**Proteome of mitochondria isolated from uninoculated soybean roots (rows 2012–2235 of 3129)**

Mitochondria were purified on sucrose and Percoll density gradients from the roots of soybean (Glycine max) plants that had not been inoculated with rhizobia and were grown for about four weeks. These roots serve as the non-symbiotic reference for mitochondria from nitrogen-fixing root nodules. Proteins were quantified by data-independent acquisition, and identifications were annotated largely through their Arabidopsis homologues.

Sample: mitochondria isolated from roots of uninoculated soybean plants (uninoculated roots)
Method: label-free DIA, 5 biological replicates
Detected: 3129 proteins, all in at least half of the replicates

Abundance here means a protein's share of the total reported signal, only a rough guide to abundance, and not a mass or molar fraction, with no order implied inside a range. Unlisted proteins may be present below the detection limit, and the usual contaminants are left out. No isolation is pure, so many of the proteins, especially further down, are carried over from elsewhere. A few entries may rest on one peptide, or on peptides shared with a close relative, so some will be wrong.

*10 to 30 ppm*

| gene | name | matched species | known location |
| --- | --- | --- | --- |
| A6 | Probable glucan endo-1,3-beta-glucosidase A6 | Arabidopsis thaliana |  |
| AAA1 | Katanin p60 ATPase-containing subunit A1 | Arabidopsis thaliana | cytoplasm and cytoskeleton |
| AAE16 | Probable acyl-activating enzyme 16, chloroplastic | Arabidopsis thaliana | plastid and chloroplast |
| ABCA2 | ABC transporter A family member 2 | Arabidopsis thaliana | membrane |
| ABCC4 | ABC transporter C family member 4 | Arabidopsis thaliana | cell membrane and vacuole |
| ABCC5 | ABC transporter C family member 5 | Arabidopsis thaliana | membrane |
| ABCE2 | ABC transporter E family member 2 | Arabidopsis thaliana | membrane |
| ABCG1 | ABC transporter G family member 1 | Arabidopsis thaliana | membrane |
| ABCG39 | ABC transporter G family member 39 | Arabidopsis thaliana | membrane |
| ABCI8 | Iron-sulfur cluster assembly SufBD family protein ABCI8, chloroplastic | Arabidopsis thaliana | plastid and chloroplast |
| ACCT1 | Acetyl-CoA acetyltransferase 1 | Arabidopsis thaliana | cytoplasm and peroxisome |
| AGO3 | Protein argonaute 3 | Arabidopsis thaliana |  |
| ALFIN-1 | PHD finger protein Alfin1 | Medicago sativa | nucleus |
| AMPD | AMP deaminase | Arabidopsis thaliana | membrane and microsome membrane |
| ANN1 | Annexin D1 | Arabidopsis thaliana | cytoplasm and cytosol |
| AOX2 | Ubiquinol oxidase 2, mitochondrial | Glycine max | mitochondrion |
| APY2 | Apyrase 2 | Arabidopsis thaliana | Golgi and membrane |
| ARA1 | L-arabinokinase | Arabidopsis thaliana | membrane |
| ARIA | ARM REPEAT PROTEIN INTERACTING WITH ABF2 | Arabidopsis thaliana | nucleus |
| ASNAP2 | Alpha-soluble NSF attachment protein 2 | Arabidopsis thaliana | membrane |
| ASPG2 | Protein ASPARTIC PROTEASE IN GUARD CELL 2 | Arabidopsis thaliana |  |
| At1g08370 | mRNA-decapping enzyme-like protein | Arabidopsis thaliana | cytoplasm and p-body |
| At1g14780 | MACPF domain-containing protein At1g14780 | Arabidopsis thaliana |  |
| At1g31672 | Primary amine oxidase 2 | Arabidopsis thaliana |  |
| At1g32780 | Alcohol dehydrogenase-like 3 | Arabidopsis thaliana | cytoplasm |
| At1g47710 | Serpin-ZX | Arabidopsis thaliana | secreted and extracellular space |
| At1g54730 | Sugar transporter ERD6-like 5 | Arabidopsis thaliana | membrane |
| At1g76280 | Pentatricopeptide repeat-containing protein At1g76280 | Arabidopsis thaliana |  |
| At1g76760 | Thioredoxin Y1, chloroplastic | Arabidopsis thaliana | plastid and chloroplast |
| At2g20490 | H/ACA ribonucleoprotein complex subunit 3-like protein | Arabidopsis thaliana | nucleus and nucleolus |
| At2g26730 | Probable inactive receptor kinase At2g26730 | Arabidopsis thaliana | membrane |
| At2g32630 | Pentatricopeptide repeat-containing protein At2g32630 | Arabidopsis thaliana |  |
| At2g34160 | Uncharacterized protein At2g34160 | Arabidopsis thaliana |  |
| At2g34300 | Probable methyltransferase PMT25 | Arabidopsis thaliana | Golgi |
| At2g37660 | Uncharacterized protein At2g37660, chloroplastic | Arabidopsis thaliana | plastid and chloroplast |
| At2g37990 | Ribosome biogenesis regulatory protein homolog | Arabidopsis thaliana | nucleus |
| At3g02645 | Putative UPF0481 protein At3g02645 | Arabidopsis thaliana | membrane |
| At3g03920 | Putative H/ACA ribonucleoprotein complex subunit 1-like protein 1 | Arabidopsis thaliana | nucleus and nucleolus |
| At3g04600 | Tryptophan--tRNA ligase, cytoplasmic | Arabidopsis thaliana | cytoplasm and cytosol |
| At3g25440 | Uncharacterized CRM domain-containing protein At3g25440, chloroplastic | Arabidopsis thaliana | plastid and chloroplast |
| At3g46220 | E3 UFM1-protein ligase 1 homolog | Arabidopsis thaliana |  |
| At3g54980 | Pentatricopeptide repeat-containing protein At3g54980, mitochondrial | Arabidopsis thaliana | mitochondrion |
| At4g04790 | Pentatricopeptide repeat-containing protein At4g04790, mitochondrial | Arabidopsis thaliana | mitochondrion |
| At4g17280 | Cytochrome b561 and DOMON domain-containing protein At4g17280 | Arabidopsis thaliana | membrane |
| At4g18030 | Probable methyltransferase PMT14 | Arabidopsis thaliana | Golgi |
| At4g30220 | Probable small nuclear ribonucleoprotein F | Arabidopsis thaliana | nucleus |
| At4g31140 | Glucan endo-1,3-beta-glucosidase 5 | Arabidopsis thaliana | cell membrane |
| At5g03345 | Membrane magnesium transporter | Arabidopsis thaliana | endoplasmic reticulum and Golgi |
| At5g03610 | GDSL esterase/lipase At5g03610 | Arabidopsis thaliana | secreted |
| At5g03795 | Probable glycosyltransferase At5g03795 | Arabidopsis thaliana | Golgi |
| At5g10920 | Argininosuccinate lyase, chloroplastic | Arabidopsis thaliana | plastid and chloroplast |
| At5g11310 | Pentatricopeptide repeat-containing protein At5g11310, mitochondrial | Arabidopsis thaliana | mitochondrion |
| At5g12100 | Pentatricopeptide repeat-containing protein At5g12100, mitochondrial | Arabidopsis thaliana | mitochondrion |
| At5g38830 | Cysteine--tRNA ligase 2, cytoplasmic | Arabidopsis thaliana | cytoplasm and cytosol |
| At5g55860 | WEB family protein At5g55860 | Arabidopsis thaliana |  |
| At5g58300 | Probable inactive receptor kinase At5g58300 | Arabidopsis thaliana | membrane |
| At5g58410 | E3 ubiquitin-protein ligase listerin | Arabidopsis thaliana | cytoplasm and cytosol |
| At5g66900 | Probable disease resistance protein At5g66900 | Arabidopsis thaliana |  |
| B'BETA | Serine/threonine protein phosphatase 2A 57 kDa regulatory subunit B' beta isoform | Arabidopsis thaliana | nucleus and cytoplasm |
| B3GALT7 | Beta-1,3-galactosyltransferase 7 | Arabidopsis thaliana | Golgi |
| BGAL9 | Beta-galactosidase 9 | Arabidopsis thaliana | secreted and extracellular space |
| BIG | Auxin transport protein BIG | Arabidopsis thaliana | membrane |
| BON1 | Protein BONZAI 1 | Arabidopsis thaliana | cell membrane |
| BRN1 | RNA-binding protein BRN1 | Arabidopsis thaliana | cytoplasm |
| BSK1 | Serine/threonine-protein kinase BSK1 | Arabidopsis thaliana | cell membrane |
| BXL6 | Probable beta-D-xylosidase 6 | Arabidopsis thaliana | secreted and extracellular space |
| CARA | Carbamoyl phosphate synthase small chain, chloroplastic | Oryza sativa | plastid and chloroplast |
| CBL3 | Calcineurin B-like protein 3 | Oryza sativa |  |
| CBSCBSPB1 | CBS domain-containing protein CBSCBSPB1 | Arabidopsis thaliana | membrane |
| CCOMT | Caffeoyl-CoA O-methyltransferase | Medicago sativa |  |
| CCR4-6 | Carbon catabolite repressor protein 4 homolog 6 | Arabidopsis thaliana | nucleus and cytoplasm |
| CDC2 | Cell division control protein 2 homolog | Vigna aconitifolia |  |
| CESA4 | Cellulose synthase A catalytic subunit 4 [UDP-forming] | Arabidopsis thaliana | cell membrane |
| CHI3 | Probable chalcone--flavanone isomerase 3 | Arabidopsis thaliana |  |
| CHL | Chloroplastic lipocalin | Arabidopsis thaliana | plastid and chloroplast |
| CLPD | Chaperone protein ClpD, chloroplastic | Arabidopsis thaliana | plastid and chloroplast |
| CML20 | Probable calcium-binding protein CML20 | Arabidopsis thaliana |  |
| COBL7 | COBRA-like protein 7 | Arabidopsis thaliana | cell membrane |
| COX10 | Protoheme IX farnesyltransferase, mitochondrial | Arabidopsis thaliana | mitochondrion |
| CP31A | 31 kDa ribonucleoprotein, chloroplastic | Arabidopsis thaliana | plastid and chloroplast |
| CPK24 | Calcium-dependent protein kinase 24 | Oryza sativa | cytoplasm |
| CRK2 | Cysteine-rich receptor-like protein kinase 2 | Arabidopsis thaliana | membrane |
| CSI3 | Protein CELLULOSE SYNTHASE INTERACTIVE 3 | Arabidopsis thaliana | cell membrane and cytoplasm |
| CSLD2 | Cellulose synthase-like protein D2 | Arabidopsis thaliana | Golgi |
| CXE2 | Probable carboxylesterase 2 | Arabidopsis thaliana |  |
| CYP20-1 | Peptidyl-prolyl cis-trans isomerase CYP20-1 | Arabidopsis thaliana | endoplasmic reticulum and secreted |
| CYP23 | Peptidyl-prolyl cis-trans isomerase CYP23 | Arabidopsis thaliana | endoplasmic reticulum |
| CYP711A1 | Cytochrome P450 711A1 | Arabidopsis thaliana | membrane |
| CYP71D9 | Cytochrome P450 71D9 | Glycine max |  |
| CYP93E1 | Beta-amyrin 24-hydroxylase | Glycine max | membrane |
| DBR | 2-alkenal reductase (NADP(+)-dependent) | Nicotiana tabacum |  |
| DELTA-ADR | AP-3 complex subunit delta | Arabidopsis thaliana | cytoplasm and Golgi |
| DHPS1 | 4-hydroxy-tetrahydrodipicolinate synthase, chloroplastic | Nicotiana tabacum | plastid and chloroplast |
| DIM1B | Ribosomal RNA small subunit methyltransferase, mitochondrial | Arabidopsis thaliana | mitochondrion |
| DODA | 4,5-DOPA dioxygenase extradiol | Beta vulgaris | cytoplasm |
| DPEP | 4-alpha-glucanotransferase, chloroplastic/amyloplastic | Solanum tuberosum | plastid and chloroplast |
| E1-BETA-2 | Pyruvate dehydrogenase E1 component subunit beta-3, chloroplastic | Arabidopsis thaliana | plastid and chloroplast |
| EIF4B2 | Eukaryotic translation initiation factor 4B2 | Arabidopsis thaliana | nucleus |
| EIN2 | Ethylene-insensitive protein 2 | Arabidopsis thaliana | endoplasmic reticulum and nucleus |
| ENODL2 | Early nodulin-like protein 2 | Arabidopsis thaliana | cell membrane |
| EXO70B1 | Exocyst complex component EXO70B1 | Arabidopsis thaliana | cytoplasmic vesicle and phagosome |
| FLA12 | Fasciclin-like arabinogalactan protein 12 | Arabidopsis thaliana | cell membrane |
| FTSH12 | ATP-dependent zinc metalloprotease FTSH 12, chloroplastic | Arabidopsis thaliana | plastid and chloroplast |
| FTSHI1 | Probable inactive ATP-dependent zinc metalloprotease FTSHI 1, chloroplastic | Arabidopsis thaliana | plastid and chloroplast |
| G6PD4 | Inactive glucose-6-phosphate 1-dehydrogenase 4, chloroplastic | Arabidopsis thaliana | plastid and chloroplast |
| GAUT7 | Probable galacturonosyltransferase 7 | Arabidopsis thaliana | Golgi |
| GAUT8 | Galacturonosyltransferase 8 | Arabidopsis thaliana | Golgi |
| GB210 | Nuclear pore complex protein GP210 | Arabidopsis thaliana | nucleus and nuclear pore complex |
| GC1 | Golgin candidate 1 | Arabidopsis thaliana | Golgi |
| GF14C | 14-3-3-like protein C | Glycine max |  |
| GIF3 | GRF1-interacting factor 3 | Arabidopsis thaliana |  |
| GLCNAC1PUT1 | UDP-N-acetylglucosamine diphosphorylase 1 | Arabidopsis thaliana |  |
| GLIP5 | GDSL esterase/lipase 5 | Arabidopsis thaliana | secreted |
| GPAT8 | Probable glycerol-3-phosphate acyltransferase 8 | Arabidopsis thaliana | membrane |
| GSH1 | Glutamate--cysteine ligase, chloroplastic | Medicago truncatula | plastid and chloroplast |
| GUN1 | Pentatricopeptide repeat-containing protein GUN1, chloroplastic | Arabidopsis thaliana | plastid and chloroplast |
| HAT | Zinc finger BED domain-containing protein DAYSLEEPER | Arabidopsis thaliana | nucleus |
| HCF136 | Photosystem II stability/assembly factor HCF136, chloroplastic | Arabidopsis thaliana | plastid and chloroplast |
| HDT1 | Histone deacetylase HDT1 | Glycine max | nucleus and nucleolus |
| HEMB | Delta-aminolevulinic acid dehydratase, chloroplastic | Glycine max | plastid and chloroplast |
| HERK1 | Receptor-like protein kinase HERK 1 | Arabidopsis thaliana | cell membrane |
| HEXO1 | Beta-hexosaminidase 1 | Arabidopsis thaliana | vacuole |
| HINT4 | Bifunctional adenosine 5'-phosphosulfate phosphorylase/adenylylsulfatase HINT4 | Arabidopsis thaliana | peroxisome |
| HISN2 | Histidine biosynthesis bifunctional protein hisIE, chloroplastic | Arabidopsis thaliana | plastid and chloroplast |
| HMA4 | Copper-transporting ATPase HMA4 | Oryza sativa | vacuole |
| HVA22K | HVA22-like protein k | Arabidopsis thaliana |  |
| IBR5 | Protein-tyrosine-phosphatase IBR5 | Arabidopsis thaliana | nucleus |
| INVA | Alkaline/neutral invertase A, mitochondrial | Arabidopsis thaliana | mitochondrion |
| KPNB1 | Importin subunit beta-1 | Arabidopsis thaliana | cytoplasm and nucleus |
| LAC5 | Laccase-5 | Arabidopsis thaliana | secreted and extracellular space |
| LHCB4.2 | Chlorophyll a-b binding protein CP29.2, chloroplastic | Arabidopsis thaliana | plastid and chloroplast |
| LHCB5 | Chlorophyll a-b binding protein CP26, chloroplastic | Arabidopsis thaliana | plastid and chloroplast |
| LPD1 | Dihydrolipoyl dehydrogenase 1, chloroplastic | Arabidopsis thaliana | plastid and chloroplast |
| LPEAT2 | Lysophospholipid acyltransferase LPEAT2 | Arabidopsis thaliana | Golgi and late endosome membrane |
| LRX1 | Leucine-rich repeat extensin-like protein 1 | Arabidopsis thaliana | secreted and cell wall |
| LRX3 | Leucine-rich repeat extensin-like protein 3 | Arabidopsis thaliana | secreted and cell wall |
| LSH10 | Protein LIGHT-DEPENDENT SHORT HYPOCOTYLS 10 | Arabidopsis thaliana | nucleus |
| MDH1 | Malate dehydrogenase [NADP], chloroplastic | Medicago sativa | plastid and chloroplast |
| MLP34 | MLP-like protein 34 | Arabidopsis thaliana |  |
| MPK3 | Mitogen-activated protein kinase 3 | Arabidopsis thaliana | cytoplasm and nucleus |
| NAT3 | Nucleobase-ascorbate transporter 3 | Arabidopsis thaliana | membrane |
| NHX7 | Sodium/hydrogen exchanger 7 | Arabidopsis thaliana | cell membrane |
| NRPB8B | DNA-directed RNA polymerases II, IV and V subunit 8B | Arabidopsis thaliana | nucleus |
| OFUT1 | O-fucosyltransferase 1 | Arabidopsis thaliana | Golgi |
| OPT3 | Oligopeptide transporter 3 | Arabidopsis thaliana | membrane |
| Os04g0665700 | Zinc finger CCCH domain-containing protein 31 | Oryza sativa |  |
| OSCA3.1 | Hyperosmolality-gated Ca2+ permeable channel 3.1 | Arabidopsis thaliana | membrane |
| P29162 | L-ascorbate oxidase homolog | Nicotiana tabacum | secreted and extracellular space |
| P34105 | NADP-dependent malic enzyme | Populus trichocarpa | cytoplasm |
| P49311 | Glycine-rich RNA-binding protein GRP2A | Sinapis alba | nucleus |
| P49972 | Signal recognition particle subunit SRP54 2 | Solanum lycopersicum | cytoplasm and endoplasmic reticulum |
| P81898 | Peptide-N4-(N-acetyl-beta-glucosaminyl)asparagine amidase A | Prunus dulcis |  |
| PATL4 | Patellin-4 | Arabidopsis thaliana | membrane and cytoplasm |
| PATL6 | Patellin-6 | Arabidopsis thaliana | membrane and cytoplasm |
| PBG1 | Proteasome subunit beta type-4 | Arabidopsis thaliana | cytoplasm and nucleus |
| PBL34 | Serine/threonine-protein kinase PBL34 | Arabidopsis thaliana | cell membrane |
| PCMP-H84 | Putative pentatricopeptide repeat-containing protein At3g08820 | Arabidopsis thaliana |  |
| PDF1A | Peptide deformylase 1A, chloroplastic | Oryza sativa | plastid and chloroplast |
| PDIL1-6 | Protein disulfide isomerase-like 1-6 | Arabidopsis thaliana | endoplasmic reticulum |
| PDPK2 | 3-phosphoinositide-dependent protein kinase 2 | Arabidopsis thaliana | cytoplasm and membrane |
| PDS1 | 15-cis-phytoene desaturase, chloroplastic/chromoplastic | Glycine max | plastid and chloroplast |
| PER44 | Peroxidase 44 | Arabidopsis thaliana | secreted |
| PER7 | Peroxidase 7 | Arabidopsis thaliana | secreted |
| PLSP1 | Chloroplast processing peptidase | Arabidopsis thaliana | plastid and chloroplast |
| POLIA | DNA polymerase I A, chloroplastic/mitochondrial | Arabidopsis thaliana | plastid and chloroplast |
| PORA | Protochlorophyllide reductase, chloroplastic | Cucumis sativus | plastid and chloroplast |
| POT7 | Potassium transporter 7 | Arabidopsis thaliana | cell membrane |
| PPOX1 | Protoporphyrinogen oxidase 1, chloroplastic | Arabidopsis thaliana | plastid and chloroplast |
| PRXQ | Peroxiredoxin Q, chloroplastic | Populus jackii | plastid and chloroplast |
| PSD2 | Phosphatidylserine decarboxylase proenzyme 2 | Arabidopsis thaliana | vacuole |
| PUB14 | U-box domain-containing protein 14 | Arabidopsis thaliana |  |
| PUR2 | Phosphoribosylamine--glycine ligase, chloroplastic | Arabidopsis thaliana | plastid and chloroplast |
| PUX2 | Plant UBX domain-containing protein 2 | Arabidopsis thaliana | membrane |
| PUX8 | Plant UBX domain-containing protein 8 | Arabidopsis thaliana |  |
| PXM16 | Insulin-degrading enzyme-like 1, peroxisomal | Arabidopsis thaliana | peroxisome |
| Q40784 | Putative glucose-6-phosphate 1-epimerase | Cenchrus ciliaris |  |
| Q41651 | Peptidyl-prolyl cis-trans isomerase, chloroplastic | Vicia faba | plastid and chloroplast |
| Q42656 | Alpha-galactosidase | Coffea arabica |  |
| Q6WG30 | Taxadiene 5-alpha hydroxylase | Taxus cuspidata | membrane |
| Q9AXJ4 | Eukaryotic translation initiation factor 5A | Manihot esculenta |  |
| Q9M5W4 | Histone H1 | Euphorbia esula | nucleus and chromosome |
| RABA1B | Ras-related protein RABA1b | Arabidopsis thaliana | cell membrane |
| RANGAP1 | RAN GTPase-activating protein 1 | Arabidopsis thaliana | cytoplasm and nucleus |
| RBL19 | Rhomboid-like protein 19 | Arabidopsis thaliana | membrane |
| RDR5 | Probable RNA-dependent RNA polymerase 5 | Arabidopsis thaliana |  |
| RF2a | Transcription factor RF2a | Oryza sativa | nucleus |
| RH21 | DEAD-box ATP-dependent RNA helicase 21 | Arabidopsis thaliana | cytoplasm and nucleus |
| RH40 | DEAD-box ATP-dependent RNA helicase 40 | Arabidopsis thaliana | nucleus |
| RIBA1 | Bifunctional riboflavin biosynthesis protein RIBA 1, chloroplastic | Arabidopsis thaliana | plastid and chloroplast |
| RIN1 | RuvB-like protein 1 | Arabidopsis thaliana | nucleus |
| RIN4 | RPM1-interacting protein 4 | Arabidopsis thaliana | endomembrane system |
| rpl2-B | Large ribosomal subunit protein uL2cy | Glycine max | plastid and chloroplast |
| RPN10 | 26S proteasome non-ATPase regulatory subunit 4 homolog | Arabidopsis thaliana |  |
| RTNLB14 | Reticulon-like protein B14 | Arabidopsis thaliana | endoplasmic reticulum |
| SAL1 | 3'(2'),5'-bisphosphate nucleotidase 1 | Arabidopsis thaliana |  |
| SAMC1 | S-adenosylmethionine carrier 1, chloroplastic/mitochondrial | Arabidopsis thaliana | mitochondrion and plastid |
| SCD1 | DENN domain and WD repeat-containing protein SCD1 | Arabidopsis thaliana | cell membrane and cytoplasmic vesicle |
| SCL30 | Serine/arginine-rich SC35-like splicing factor SCL30 | Arabidopsis thaliana | nucleus |
| SGT1 | Protein SGT1 homolog | Oryza sativa | cytoplasm and nucleus |
| SIN2 | Short integuments 2, mitochondrial | Arabidopsis thaliana | mitochondrion |
| SMC1 | Structural maintenance of chromosomes protein 1 | Arabidopsis thaliana | nucleus and chromosome |
| SNX1 | Sorting nexin 1 | Arabidopsis thaliana | cytoplasm and endosome membrane |
| SRT2 | NAD-dependent protein deacylase SRT2 | Arabidopsis thaliana | mitochondrion and nucleus |
| STP5 | Sugar transport protein 5 | Arabidopsis thaliana | membrane |
| SUFE1 | SufE-like protein 1, chloroplastic/mitochondrial | Arabidopsis thaliana | plastid and chloroplast |
| TBL19 | Protein trichome birefringence-like 19 | Arabidopsis thaliana | membrane |
| TBL39 | Protein trichome birefringence-like 39 | Arabidopsis thaliana | membrane |
| THH1 | Protein TOM THREE HOMOLOG 1 | Arabidopsis thaliana | vacuole |
| TIC214 | Protein TIC 214 | Glycine max | plastid and chloroplast |
| TIF3I1 | Eukaryotic translation initiation factor 3 subunit I | Arabidopsis thaliana | cytoplasm |
| TL17 | Thylakoid lumenal 17.4 kDa protein, chloroplastic | Arabidopsis thaliana | plastid and chloroplast |
| TPI | Triosephosphate isomerase, chloroplastic | Fragaria ananassa | plastid and chloroplast |
| TSC10A | 3-dehydrosphinganine reductase TSC10A | Arabidopsis thaliana | endoplasmic reticulum |
| U2A' | U2 small nuclear ribonucleoprotein A' | Arabidopsis thaliana | nucleus |
| UBP1B | Oligouridylate-binding protein 1B | Arabidopsis thaliana | nucleus |
| UGP3 | UTP--glucose-1-phosphate uridylyltransferase 3, chloroplastic | Arabidopsis thaliana | plastid and chloroplast |
| UPL1 | E3 ubiquitin-protein ligase UPL1 | Arabidopsis thaliana |  |
| VHA-a1 | V-type proton ATPase subunit a1 | Arabidopsis thaliana | vacuole and Golgi |
| VIII-1 | Myosin-1 | Arabidopsis thaliana | cell junction and plasmodesma |
| WHY1 | Single-stranded DNA-binding protein WHY1, chloroplastic | Solanum tuberosum | nucleus and plastid |
| XDH1 | Xanthine dehydrogenase 1 | Arabidopsis thaliana |  |
| XXT2 | Xyloglucan 6-xylosyltransferase 2 | Arabidopsis thaliana | Golgi |
| YLMG1-2 | YlmG homolog protein 1-2, chloroplastic | Arabidopsis thaliana | plastid and chloroplast |
| Z-ISO | 15-cis-zeta-carotene isomerase, chloroplastic | Arabidopsis thaliana | plastid and chloroplast |